## PHOX4 – Protein PHOX4, Arabidopsis thaliana

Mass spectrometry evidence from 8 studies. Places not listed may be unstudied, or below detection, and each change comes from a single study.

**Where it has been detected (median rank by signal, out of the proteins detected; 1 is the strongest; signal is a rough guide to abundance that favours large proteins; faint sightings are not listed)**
- seedling [#2600 of 5800 (3 studies, 1500 to 4400)]
- shoot [#2500 of 5300 (2 studies, 1800 to 3300)]
- root [#3600 of 7100 (4 studies, 2200 to 3900)]

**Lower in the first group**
- nitrogen starvation vs control with nitrogen — Arabidopsis thaliana Col-0 plants — 3x (n=4)
- carbon starvation vs control with carbon, in atg5 knockout — Arabidopsis thaliana plants — 1.7x (n=4)
- nitrogen starvation vs control with nitrogen, in atg7 knockout — Arabidopsis thaliana plants — 2.7x (n=4)
- nitrogen starvation vs control with nitrogen, in atg8 nine-gene mutant — Arabidopsis thaliana plants — 1.9x (n=4)